== TSC1, Hamartin in Homo sapiens ==

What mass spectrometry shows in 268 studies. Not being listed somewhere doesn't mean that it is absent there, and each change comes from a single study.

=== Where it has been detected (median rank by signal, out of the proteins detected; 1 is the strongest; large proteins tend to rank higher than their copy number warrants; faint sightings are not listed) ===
* patient-derived tumoroids [no. 790 of 6600 (1 study)]
* HMy2.C1R cells [no. 1300 of 7700 (1 study)]
* LM2 cells [no. 1400 of 7400 (1 study)]
* prefrontal cortex [no. 1600 of 8500 (1 study)]
* K029A cells [no. 1700 of 6600 (1 study)]
* fibroblasts (Homo sapiens with human cytomegalovirus) [no. 1900 of 6600 (1 study)]
* HFFF2 cells (Homo sapiens with Human betaherpesvirus 5) [no. 2100 of 6800 (1 study)]
* mesenchymal stem cells [no. 2200 of 6900 (2 studies, 1100 to 3200)]
* T-REx-293 cells [no. 2500 of 8900 (1 study)]
* perirhinal cortex [no. 1900 of 4900 (1 study)]
* HFFF-TERT fibroblasts (Homo sapiens with human cytomegalovirus) [no. 2100 of 5800 (1 study)]
* HFFF-TERT fibroblasts (Homo sapiens with Human betaherpesvirus 5) [no. 2300 of 7000 (2 studies, 910 to 3800)]
* white matter [no. 2400 of 6900 (1 study)]
* kidney tubular epithelial cells [no. 2700 of 9200 (1 study)]
* skin fibroblasts [no. 2500 of 7300 (2 studies, 2100 to 2900)]
* left ventricle [no. 2300 of 6200 (3 studies, 1700 to 4200)]
* iPSC-derived neuronal cells [no. 2500 of 7600 (1 study)]
* iPSC-derived cortical neurons [no. 2200 of 5500 (2 studies, 1000 to 3400)]
* fibroblasts (Homo sapiens with Murine respirovirus) [no. 2600 of 7300 (1 study)]
* D283 Med cells [no. 3000 of 9600 (1 study)]
* iPSC-derived neural cells [no. 2800 of 8300 (1 study)]
* HL-60 cells [no. 1900 of 3800 (1 study)]
* HFF-1 cells [no. 2600 of 6500 (2 studies, 390 to 4700)]
* osteoblasts [no. 2700 of 7100 (1 study)]
* H9 embryonic stem cells [no. 2200 of 4600 (1 study)]
* entorhinal cortex [no. 2200 of 4800 (1 study)]
* colorectal cancer organoids [no. 2600 of 6400 (1 study)]
* Ewing sarcoma cells [no. 2800 of 7300 (1 study)]
* hippocampus [no. 2300 of 4700 (2 studies, 2100 to 2400)]
* KBM-7 cells [no. 2900 of 7500 (1 study)]
* HFFF2 cells [no. 2800 of 6700 (1 study)]
* pancreatic cancer cells [no. 2700 of 6300 (1 study)]
* liver [no. 2400 of 4900 (3 studies, 140 to 4800)]
* foreskin fibroblasts [no. 3000 of 7200 (1 study)]
* BT-549 cells [no. 3000 of 7200 (2 studies, 2800 to 3200)]
* OVCAR-8 cells [no. 2900 of 6300 (2 studies, 2100 to 3600)]
* CA1 region of hippocampus [no. 2700 of 5300 (1 study)]
* U-87 MG cells [no. 3200 of 7900 (2 studies, 1900 to 4600)]
* valve interstitial cells [no. 3200 of 7600 (1 study)]
* RKO cells [no. 3100 of 7000 (5 studies, 2700 to 3400)]
* 22Rv1 cells [no. 3100 of 7300 (1 study)]
* urothelial cells [no. 3200 of 7500 (1 study)]
* temporal cortex [no. 2700 of 5300 (1 study)]
* K562 cells [no. 3200 of 7300 (7 studies, 1600 to 5100)]
* urothelial cells (Homo sapiens with BK polyomavirus) [no. 3300 of 7500 (1 study)]
* embryonic stem cells [no. 3600 of 9300 (2 studies, 2400 to 4800)]
* fibroblasts [no. 3200 of 7000 (2 studies, 2700 to 3800)]
* giant cell tumor of bone cells [no. 3200 of 7000 (1 study)]
* MDA-MB-231 cells [no. 3300 of 7300 (8 studies, middle half 3000 to 5000)]
* cancer cell lines [no. 3300 of 7300 (1 study)]
* lentoid bodies [no. 3700 of 8700 (1 study)]
* A-498 cells [no. 3400 of 7400 (1 study)]
* NT2-D1 cells [no. 2800 of 4800 (1 study)]
* bone marrow mesenchymal stem cells [no. 3400 of 7100 (1 study)]
* Hs 578T cells [no. 3000 of 5500 (1 study)]
* kidney tubulointerstitium [no. 3300 of 6800 (1 study)]
* T47D cells [no. 3300 of 6900 (1 study)]
* iPSC-derived retinal pigment epithelium [no. 3500 of 7600 (1 study)]
* induced neurons [no. 3500 of 7600 (3 studies, 1400 to 4100)]
* medulloblastoma [no. 3500 of 7700 (2 studies, 3400 to 3600)]
* medulloblastoma tumor [no. 3700 of 8300 (1 study)]
* cerebral cortex [no. 3000 of 5600 (1 study)]
* cortical organoids [no. 3000 of 5400 (2 studies, 2900 to 3100)]
* synovial membrane [no. 3400 of 7000 (1 study)]
* 1321N1 cells [no. 4200 of 11000 (1 study)]
* SaOS-2 cells [no. 3400 of 7000 (1 study)]
* NALM-6 cells [no. 3700 of 8100 (1 study)]
* GAMG cells [no. 3400 of 7000 (2 studies, 3200 to 3600)]
* renal proximal tubular epithelial cells [no. 3600 of 7500 (1 study)]
* luminal progenitor cells [no. 3100 of 5800 (1 study)]
* renal proximal tubular epithelial cells (Homo sapiens with BK polyomavirus) [no. 3600 of 7500 (1 study)]
* organotypic epidermis [no. 3400 of 6700 (1 study)]
* mesangial cells [no. 3400 of 6800 (1 study)]
* differentiated neural progenitor cells [no. 3200 of 5900 (1 study)]
* osteosarcoma cells [no. 3500 of 7100 (1 study)]
* HepG2 cells [no. 3700 of 7800 (4 studies, 790 to 5300)]
* cerebral organoids [no. 3600 of 7500 (3 studies, 3600 to 5200)]
* telencephalic organoids [no. 3300 of 5900 (1 study)]
* testis [no. 3300 of 5700 (1 study)]
* dermal fibroblasts [no. 3300 of 5900 (3 studies, 3200 to 3700)]
* iPSC-derived macrophages [no. 4200 of 9100 (1 study)]
* ARPE-19 cells [no. 4000 of 8300 (1 study)]
* coronary artery smooth muscle cells [no. 2800 of 4000 (1 study)]
* DAOY cells [no. 3700 of 7000 (1 study)]
* pleura [no. 3300 of 5500 (1 study)]
* iPSC-derived myoblasts [no. 3400 of 5700 (1 study)]
* retinal pigment epithelium [no. 3800 of 7100 (1 study)]
* adrenal gland [no. 3600 of 6300 (1 study)]
* monocyte-derived macrophages [no. 3000 of 4300 (3 studies, 960 to 3800)]
* SK-MEL-28 cells [no. 4700 of 11000 (1 study)]
* MCF7 cells [no. 3800 of 7300 (6 studies, 2300 to 5100)]
* MM.1S cells [no. 3900 of 7600 (2 studies, 3800 to 4000)]
* JJN-3 cells [no. 4100 of 8400 (1 study)]
* right atrium [no. 3300 of 5200 (1 study)]
* U2OS cells [no. 4200 of 8700 (3 studies, 4000 to 5900)]
* NCI-H929 cells [no. 4200 of 8500 (1 study)]
* iPSC-derived microglia [no. 3800 of 6700 (2 studies, 3300 to 4300)]
* HFFF-TERT fibroblasts [no. 3900 of 6900 (2 studies, 3300 to 4400)]
* embryoid bodies [no. 4000 of 7200 (1 study)]
* HaCaT cells [no. 4300 of 8400 (3 studies, 4000 to 6300)]
* germinal vesicle oocytes [no. 3600 of 6000 (1 study)]
* HaCaT cells (Homo sapiens with Human alphaherpesvirus 1) [no. 3800 of 6600 (1 study)]
* OCI-Ly1 cells [no. 4200 of 7900 (1 study)]
* NB1 cells [no. 4300 of 8300 (2 studies, 2700 to 6000)]
* 2-cell embryo [no. 3700 of 6100 (1 study)]
* pancreatic neuroendocrine neoplasm [no. 4000 of 7000 (1 study)]
* HEK293 cells [no. 4300 of 8200 (12 studies, middle half 3600 to 5000)]
* SH-SY5Y cells [no. 4400 of 8700 (7 studies, 2300 to 6400)]
* THP-1 macrophages (Homo sapiens with Vaccinia virus) [no. 4100 of 7200 (1 study)]
* craniopharyngioma [no. 3500 of 5300 (1 study)]
* induced pluripotent stem cells [no. 4300 of 8000 (5 studies, 3200 to 5600)]
* blood neutrophils [no. 3400 of 5000 (1 study)]
* lung [no. 4800 of 9800 (2 studies, 4700 to 4900)]
* MOLM-13 cells [no. 3900 of 6600 (2 studies, 1700 to 6100)]
* MAST109 cells [no. 4500 of 8700 (1 study)]
* umbilical vein endothelial cells [no. 4000 of 6700 (1 study)]
* THP-1 macrophages [no. 4100 of 7100 (1 study)]
* fibroblasts (Homo sapiens with Human betaherpesvirus 5) [no. 4000 of 6900 (1 study)]
* Caco-2 cells (Homo sapiens with Severe acute respiratory syndrome coronavirus 2) [no. 4200 of 7400 (1 study)]
* Caco-2 cells [no. 4200 of 7400 (1 study)]
* PC-3 cells [no. 4000 of 6800 (2 studies, 2600 to 5500)]
* HFFF-TERT fibroblasts (Homo sapiens with Vaccinia virus) [no. 4100 of 6900 (2 studies, 3500 to 4700)]
* PANC-1 cells [no. 4500 of 8500 (2 studies, 4100 to 5000)]
* 1BR3-hTERT cells [no. 4300 of 7400 (1 study)]
* AsPC-1 cells [no. 4100 of 6700 (1 study)]
* Mast97 cells [no. 4700 of 8700 (1 study)]
* soleus muscle [no. 3800 of 5800 (1 study)]
* GP2d cells [no. 4100 of 6700 (1 study)]
* LNCaP cells [no. 4000 of 6300 (1 study)]
* Huh7 cells [no. 4700 of 8700 (4 studies, 3500 to 5200)]
* iPSC-derived astrocytes (Homo sapiens with JC polyomavirus) [no. 4400 of 7600 (1 study)]
* peripheral blood mononuclear cells [no. 4000 of 6300 (1 study)]
* Ramos cells [no. 4100 of 6600 (1 study)]
* Ishikawa cells [no. 4300 of 6800 (1 study)]
* Jurkat cells [no. 4500 of 7500 (7 studies, 2800 to 6300)]
* HT-1080 cells [no. 4900 of 8900 (1 study)]
* pericytes (Homo sapiens with Human immunodeficiency virus 1 with Severe acute respiratory syndrome coronavirus 2) [no. 4200 of 6500 (1 study)]
* brain [no. 4200 of 6300 (1 study)]
* cervical squamous cell carcinoma cells [no. 4200 of 6300 (1 study)]
* pericytes (Homo sapiens with Severe acute respiratory syndrome coronavirus 2) [no. 4300 of 6500 (1 study)]
* LS1034 cells [no. 4700 of 7900 (1 study)]
* glioma stem cells [no. 4900 of 8500 (2 studies, 4100 to 5700)]
* Calu-3 cells [no. 4600 of 7400 (1 study)]
* LS180 cells [no. 5600 of 11000 (1 study)]
* Calu-3 cells (Homo sapiens with Severe acute respiratory syndrome coronavirus 2) [no. 4600 of 7400 (1 study)]
* KCNR cells [no. 5000 of 8700 (1 study)]
* dermal microvascular endothelial cells [no. 4300 of 6500 (1 study)]
* HCT116 cells [no. 4900 of 8300 (5 studies, 840 to 5700)]
* MEG-01 cells [no. 4600 of 7300 (2 studies, 4600 to 4700)]
* pericytes [no. 4400 of 6500 (1 study)]
* iPSC-derived dopaminergic neurons [no. 5100 of 8800 (1 study)]
* MDA-MB-468 cells [no. 5700 of 11000 (1 study)]
* CD34+ hematopoietic stem/progenitor cells [no. 4600 of 7000 (1 study)]
* HEK293T cells [no. 4700 of 7200 (11 studies, middle half 3500 to 4800)]
* A549 cells (Homo sapiens with Influenza A virus) [no. 5100 of 8600 (1 study)]
* mammary xenograft tumor (Homo sapiens with Mus musculus) [no. 5000 of 8100 (1 study)]
* RC-K8 cells [no. 4900 of 7800 (1 study)]
* Merkel cell carcinoma xenograft tumor (Homo sapiens with Mus musculus) [no. 5700 of 11000 (1 study)]
* SW1990 cells [no. 4600 of 7000 (1 study)]
* cholangiocytes [no. 4800 of 7500 (1 study)]
* MIA PaCa-2 cells [no. 4500 of 6500 (2 studies, 4200 to 4900)]
* hTERT RPE-1 cells [no. 4900 of 7800 (2 studies, 4600 to 5200)]
* SEM cells [no. 5000 of 8100 (1 study)]
* PSN1 cells [no. 5300 of 8900 (1 study)]
* placenta barrier model [no. 4700 of 7000 (1 study)]
* skin organoid epidermis [no. 4800 of 7100 (1 study)]
* MCF7 and T47D cells [no. 4900 of 7400 (1 study)]
* BLM cells [no. 5000 of 7700 (1 study)]
* A375 cells [no. 5200 of 8500 (2 studies, 4700 to 5800)]
* A2780 cells [no. 4900 of 7300 (1 study)]
* BT-20 cells [no. 5100 of 8100 (1 study)]
* lymphoma cell lines [no. 5500 of 9100 (1 study)]
* OV81.2 cells [no. 4900 of 7200 (1 study)]
* trophectoderm-like cells [no. 5400 of 8600 (1 study)]
* 293T cells (Homo sapiens with Severe acute respiratory syndrome coronavirus 2) [no. 5100 of 7600 (1 study)]
* HAP1 cells [no. 5300 of 8300 (2 studies, 4600 to 6100)]
* T-ALL cells [no. 5000 of 7500 (1 study)]
* LPS141 cells [no. 5300 of 8200 (1 study)]
* Huh7 cells (Homo sapiens with Severe acute respiratory syndrome coronavirus 2) [no. 5200 of 7600 (1 study)]
* 293T cells [no. 5200 of 7600 (1 study)]
* MD55A3 cells [no. 5200 of 7700 (1 study)]
* SNU-C5 cells (Homo sapiens with Escherichia coli) [no. 5700 of 9100 (1 study)]
* SNU-C5 cells [no. 5400 of 8000 (1 study)]
* HUVEC [no. 5400 of 7900 (2 studies, 4300 to 6500)]
* NCI-H1975 cells [no. 5400 of 7900 (1 study)]
* A549 cells [no. 5500 of 8000 (3 studies, 2700 to 5600)]
* SW480 cells [no. 5700 of 8500 (1 study)]
* DLD-1 cells [no. 6200 of 9300 (2 studies, 5800 to 6700)]
* SW1463 cells [no. 6000 of 8600 (1 study)]
* head and neck squamous cell carcinoma tumor [no. 6200 of 9200 (1 study)]
* iPSC-derived cardiomyocytes [no. 6900 of 11000 (1 study)]
* HT-29 cells [no. 6500 of 9400 (2 studies, 6400 to 6700)]

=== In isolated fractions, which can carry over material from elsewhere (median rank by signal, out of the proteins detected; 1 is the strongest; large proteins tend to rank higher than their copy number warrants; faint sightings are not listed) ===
* iPSC-derived motor neurons, synaptosomes [no. 660 of 3300 (1 study)]

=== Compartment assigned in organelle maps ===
* cytosol [NCI-H1975 cells, iNeurons]
* cytosol, including cytoskeleton [HCC827 cells]
* nucleus (UniProt gives lysosome and cytoplasm) [CFBE41o- cells]

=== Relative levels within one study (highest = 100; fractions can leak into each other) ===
* foreskin fibroblasts 100, embryoid bodies 56, induced pluripotent stem cells 48
* RKO cells 100, induced pluripotent stem cells 77, HT-29 cells 32

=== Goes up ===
* 6 Gy irradiation (48 h) vs untreated, in PBRM1 knockout cells, in human 1BR3-hTERT immortalized fibroblasts: 1.3× (n=2)
* CR-1-31-B (10 nM, 36 h) vs DMSO, in human A375 melanoma cells: 1.6× (n=4)
* cortical organoids (IDMA medium) vs undifferentiated iPSCs, in 10-week cortical organoids differentiated from human induced pluripotent stem cells vs human induced pluripotent stem cells (UCLiOO017-A-1 line): 2.4× (n=3)
* cortical organoids (BrainPhys medium) vs undifferentiated iPSCs, in 10-week cortical organoids differentiated from human induced pluripotent stem cells vs human induced pluripotent stem cells (UCLiOO017-A-1 line): 2.6× (n=3)
* covalent PIN1 inhibitor CL71 vs DMSO, in cultured human cells: 1.4× (n=2)
* 14 days of differentiation (PBS) vs undifferentiated, in human neural stem cells differentiated in culture for 14 days vs human neural stem cells in culture: 1.7× (n=3)
* gefitinib-resistant HCC827/GR vs parental HCC827, in human HCC827 lung adenocarcinoma cells: 1.7× (n=3)
* chronic heat stress 39 °C for 4 days vs 37 °C, Hsp90α knockout, in human HEK293T cells: 1.6× (n=3)
* MERS-CoV infection (24 h) vs mock, in human Huh7 hepatoma cells: 1.3× (n=3)
* replicative senescent vs proliferative, both ATP-supplemented, in NP-40-soluble fraction of human IMR90 lung fibroblasts: 1.5× (n=4)
* Ngn2-induced neurons (18 days) vs hiPSCs, in human hiPSC-derived Ngn2-induced neurons vs human hiPSCs: 4.4× (n=2)
* day 4 vs day 0 of neuronal differentiation, in H9 human embryonic stem cells differentiating into induced neurons by NGN2 induction: 1.5× (n=2)
* day 6 vs day 0 of neuronal differentiation, in H9 human embryonic stem cells differentiating into induced neurons by NGN2 induction: 1.7× (n=2)
* day 8 vs day 0 of neuronal differentiation, in H9 human embryonic stem cells differentiating into induced neurons by NGN2 induction: 2× (n=2)
* day 10 vs day 0 of neuronal differentiation, in H9 human embryonic stem cells differentiating into induced neurons by NGN2 induction: 2.1× (n=2)
* day 12 vs day 0 of neuronal differentiation, in H9 human embryonic stem cells differentiating into induced neurons by NGN2 induction: 2.1× (n=2)
* 9 days of differentiation vs undifferentiated iPSCs, in human iPSC-derived NGN2-induced glial-free excitatory neurons (igNeurons) differentiated from iPSCs: 1.8× (n=3)
* day 40 neurons vs undifferentiated iPSCs, in human iPSC-derived NGN2-induced glial-free excitatory neurons (igNeurons) differentiated from iPSCs: 1.8× (n=3)
* day 7 of neuronal induction vs undifferentiated iPSCs, in human iPSC-derived cells carrying doxycycline-inducible NGN2, cultured feeder-free: 2.7× (n=3)
* day 14 of neuronal induction vs undifferentiated iPSCs, in human iPSC-derived cells carrying doxycycline-inducible NGN2, cultured feeder-free: 2.8× (n=3)
* day 60 vs day 5 of maturation, wild type, in human iPSC-derived cardiomyocytes: 4.3× (n=3)
* day 60 vs day 5 of maturation, cTnC D65A mutant, in human iPSC-derived cardiomyocytes: 3.6× (n=3)
* day 10 of neuronal differentiation vs undifferentiated iPSCs, in human KOLF2.1J iPSCs differentiated into neurons in culture: 2.1× (n=5)
* day 14 of neuronal differentiation vs undifferentiated iPSCs, in human KOLF2.1J iPSCs differentiated into neurons in culture: 2.5× (n=5)
* day 21 of neuronal differentiation vs undifferentiated iPSCs, in human KOLF2.1J iPSCs differentiated into neurons in culture: 2.3× (n=5)
* day 28 of neuronal differentiation vs undifferentiated iPSCs, in human KOLF2.1J iPSCs differentiated into neurons in culture: 2× (n=5)
* differentiation day 3 (72 h) vs proliferating myoblasts (day -1), in immortalized human KM155C25 skeletal muscle satellite cells: 1.4× (n=3)
* differentiation day 4 (96 h) vs proliferating myoblasts (day -1), in immortalized human KM155C25 skeletal muscle satellite cells: 1.5× (n=3)
* day 15 of differentiation vs day 0, wild type, in human LUHMES cells differentiated towards neurons in culture: 2.6× (n=3)
* TGF-β1 (10 days) vs untreated, in human MCF10A cells: 1.6× (n=2)
* STARD7 shRNA knockdown vs control shRNA, in human MCF7 breast cancer cells: 1.7× (n=3)
* doxycycline-induced EWSR1-FLI1 knockdown vs untreated, in human MHH-ES-1 Ewing sarcoma cells with doxycycline-inducible EWSR1-FLI1 shRNA: 2.2× (n=3)
* day 3 vs day 0 of neuronal induction, 2D culture, in human ReNcell neural stem cells differentiated into neurons: 1.6× (n=2)
* day 8 vs day 0 of neuronal induction, 2D culture, in human ReNcell neural stem cells differentiated into neurons: 2.1× (n=2)
* day 18 vs day 0 of neuronal induction, 2D culture, in human ReNcell neural stem cells differentiated into neurons: 1.8× (n=2)
* day 3 vs day 0 of neuronal induction, 3D culture, in human ReNcell neural stem cells differentiated into neurons: 1.5× (n=2); this study has 2 more such comparisons
* differentiated vs undifferentiated, wild type, in human SH-SY5Y neuroblastoma cells: 3.9× (n=3)
* differentiation for 10 days vs undifferentiated, wild type, in human SH-SY5Y neuroblastoma cells: 2× (n=3)

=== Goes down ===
* 22Rv1 prostate cancer cells vs benign RWPE-1 cells, both in MEM, in human 22Rv1 prostate cancer cells vs human RWPE-1 benign prostate epithelial cells: 1.9× (n=3)
* BRAF-inhibitor-resistant A375R vs parental A375, both DMSO-treated, in BRAF-inhibitor-resistant human A375R melanoma cells selected with PLX4032 vs human A375 melanoma cells: 1.8× (n=4)
* EBV infection (4 days) vs uninfected, in primary B cells isolated from human peripheral blood and cultured: 1.5× (n=3)
* EBV infection (7 days) vs uninfected, in primary B cells isolated from human peripheral blood and cultured: 1.5× (n=3)
* development group (neonates and infants) vs children and adults, in brain microvessels isolated from post-mortem human cortex: 4.6× (n=10)
* LYSET knockout vs wild type, in lysosomes purified from human HEK293T cells: 4.6× (n=3)
* iPSC 201B7 vs parental dermal fibroblasts, in human induced pluripotent stem cells 201B7 vs human dermal fibroblasts HDF1388 in culture: 2.1× (n=3)
* day 7 of differentiation vs day 0 iPSCs, in human Ff-I01 iPSCs differentiated into hepatocyte-like cells in 2D culture: 1.5× (n=3)
* day 17 of differentiation vs day 0 iPSCs, in human Ff-I01 iPSCs differentiated into hepatocyte-like cells in 2D culture: 2× (n=2)
* chronic BRAF-inhibitor resistant vs parental, both DMSO-treated, in human K029A melanoma cells: 2.3× (n=3)
* doxycycline-induced EWSR1-FLI1 knockdown vs untreated, in human POE Ewing sarcoma cells with doxycycline-inducible EWSR1-FLI1 shRNA: 1.6× (n=3)

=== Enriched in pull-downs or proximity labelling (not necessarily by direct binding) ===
* wild-type KRAS PhastID pull-down vs no-bait control, in PhastID proximity-labeling streptavidin pull-downs from human A549 cells: 140× (n=3)
* KRAS G12C PhastID pull-down vs no-bait control, in PhastID proximity-labeling streptavidin pull-downs from human A549 cells: 180× (n=3)
* KRAS G12D PhastID pull-down vs no-bait control, in PhastID proximity-labeling streptavidin pull-downs from human A549 cells: 97× (n=3)
* KRAS G12V PhastID pull-down vs no-bait control, in PhastID proximity-labeling streptavidin pull-downs from human A549 cells: 19× (n=3)
* miniTurbo-NEDD4-1 proximity labeling vs miniTurbo alone, in streptavidin pull-downs of biotinylated proteins from human T-REx Flp-In HEK293 cells expressing Flag-miniTurbo: 18× (n=2)
* APEX2-ULK1 vs APEX2 alone, both with non-targeting siRNA, in APEX2 proximity-labelling streptavidin pull-downs from human HEK293 Flp-In T-REx cells: 4.4× (n=3)
* TurboID-TMEM192 vs cytosolic TurboID-NES, both after starvation and replenishment, in streptavidin pull-downs of biotinylated proteins from human Flp-In T-REx 293 cells expressing TurboID fusions: 7.5× (n=3)
* YAP1 antibody IP in parental cells vs YAP1 antibody IP in YAP1 knockout cells, in endogenous immunopurifications from human HEK293A cells: 4.6× (n=3)
* wild-type ZFP36L1-APEX2 pull-down vs GFP-APEX2 control, in streptavidin pull-downs of APEX2-labelled proteins from human HEK293T cells expressing APEX2 fusion constructs: 2.4× (n=3)
* BioID1-LRRK2 pull-down vs BioID1 tag alone, in BioID1 streptavidin pull-downs from human HEK293T cells: 5.1× (n=8)
* Kv1.3-TurboID fusion pull-down vs non-TurboID control pull-down, in streptavidin pull-downs of biotinylated proteins from human Jurkat T cells: quantified only in Kv1.3-TurboID (n=3)
* MFN2 pull-down vs IgG control pull-down, in wild-type cells, in anti-MFN2 immunoprecipitations from human MShef11 embryonic stem cells vs anti-IgG control immunoprecipitations from human MShef11 embryonic stem cells: 2.8× (n=3)
* anti-KMT9α pull-down vs rabbit IgG, in anti-rabbit IgG and antibody pull-downs from human PC-3M prostate cancer cells: quantified only in KMT9α IP (n=3)
* APEX2-ULK1 wild type vs APEX2 alone, both tethered to mitochondria, in APEX2 proximity-labelling streptavidin pull-downs from human U2OS Flp-In T-REx cells expressing mitochondria-anchored FRB-FIS1: 4.8× (n=3)

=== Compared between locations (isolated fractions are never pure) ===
* primary adipocytes vs stromal vascular fraction, in Homo sapiens: 2.3× higher (n=7)
* nucleus vs cytosol, resting cells, in Homo sapiens CD4+ T cells: 2.4× lower (n=3)
* membrane/organelle fraction vs cytosol, resting cells, in Homo sapiens CD4+ T cells: 2.6× lower (n=3)
* fibroblasts vs iPSCs, in Homo sapiens: 2.1× higher (n=3)
* foreskin fibroblasts vs H9 embryonic stem cells, in Homo sapiens: 1.3× higher (n=3)
* foreskin fibroblasts vs HS980 embryonic stem cells, in Homo sapiens: 1.4× higher (n=3)
* HT-29 cells vs iPSCs, in Homo sapiens: 2.2× lower (n=3)
* nucleus vs cytosol, in human neural stem cells: 3.4× lower (n=4)

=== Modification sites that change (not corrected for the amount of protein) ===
* S1080 phosphorylation (Q92574): USP7 inhibitor (2 h) vs untreated, in human retinal pigment epithelial cells: 1.3× lower (n=3)
* S1080 phosphorylation (Q92574): USP7 inhibitor (4 h) vs untreated, in human retinal pigment epithelial cells: 1.4× lower (n=2)
* S1100 phosphorylation (Q92574): 10% serum (10 min) vs untreated, in human DLD-1 cells: 62× higher (n=4)
* S1100 phosphorylation (Q92574): 10% serum (10 min) vs untreated, in human HaCaT cells: 170× higher (n=4)
* S332 phosphorylation (Q92574): brigatinib (2.5 µM, 24 h) vs untreated, in human OVCAR-8 ovarian cancer cells: 1.9× lower (n=3)
* S487 phosphorylation (Q92574): CRP-XL (10 µg/ml, 5 min) vs resting, in washed blood platelets from healthy adult volunteers: 5.4× higher (n=5)
* S487 phosphorylation (Q92574): okadaic acid vs untreated, in human retinal pigment epithelial cells: 1.8× higher (n=3)
* S505 phosphorylation (Q92574): 10% serum (10 min) vs untreated, in human HaCaT cells: 1.7× lower (n=4)
* S505 phosphorylation (Q92574): vvDD-IL2 vaccinia virus infection vs mock, in human PANC-1 pancreatic carcinoma cells: 1.3× lower (n=4)
* S505 phosphorylation (Q92574): USP7 inhibitor (2 h) vs untreated, in human retinal pigment epithelial cells: 1.6× higher (n=3)
* S505 phosphorylation (Q92574): USP7 inhibitor (4 h) vs untreated, in human retinal pigment epithelial cells: 1.7× higher (n=2)
* S505 phosphorylation (Q92574): okadaic acid vs untreated, in human retinal pigment epithelial cells: 1.7× higher (n=3)
* S505 phosphorylation (Q92574): DYRK1B-SFB overexpression (doxycycline, 36 h) vs DYRK1B control line, in human RPE1 epithelial cells: 3.2× higher (n=2)
* S505 phosphorylation (Q92574): DYRK1A(WT)-SFB overexpression vs parental, in human RPE-1 retinal pigment epithelial cells: 1.9× higher (n=4)
* S505 phosphorylation (Q92574): kinase-dead DYRK1A(K188R)-SFB vs wild-type DYRK1A-SFB overexpression, in human RPE-1 retinal pigment epithelial cells: 1.7× lower (n=4)
* S505 phosphorylation (Q92574): 10 µM ALGERNON (72 h) vs untreated, in human U251 glioblastoma cells: 2.2× lower (n=4)
* S511 phosphorylation (Q92574): DYRK1B-SFB overexpression (doxycycline, 36 h) vs DYRK1B control line, in human RPE1 epithelial cells: 13× higher (n=2)
* S584 phosphorylation (Q92574): 10% serum (10 min) vs untreated, in human BT-474 cells: 2.2× lower (n=4)
* S584 phosphorylation (Q92574): 10% serum (10 min) vs untreated, in human cardiac myocytes (HCM) in culture: 3.6× lower (n=4)
* S642 phosphorylation (Q92574): 10% serum (10 min) vs untreated, in human BT-474 cells: 5.6× lower (n=4)
* S673 phosphorylation (Q92574): 10% serum (10 min) vs untreated, in human BT-474 cells: 18× lower (n=4)
* S673 phosphorylation (Q92574): 10% serum (10 min) vs untreated, in human cardiac myocytes (HCM) in culture: 1.6× lower (n=4)
* T1047 phosphorylation (Q92574): 10% serum (10 min) vs untreated, in human HaCaT cells: 17× lower (n=4)
* T1047 phosphorylation (Q92574): vvDD-IL2 vaccinia virus infection vs mock, in human PANC-1 pancreatic carcinoma cells: 1.5× lower (n=4)
* T386 phosphorylation (Q92574): 2 µM rosiglitazone vs solvent control, in differentiated human SGBS adipocytes at day 12: 9.8× higher (n=4)
* Y297 phosphotyrosine (Q92574): pirtobrutinib vs DMSO in wild-type BTK cells, in human TMD8 lymphoma cells expressing BTK: 2× lower (n=2)
* Y297 phosphotyrosine (Q92574): pirtobrutinib vs DMSO in BTK L528W cells, in human TMD8 lymphoma cells expressing BTK: 2.4× lower (n=3)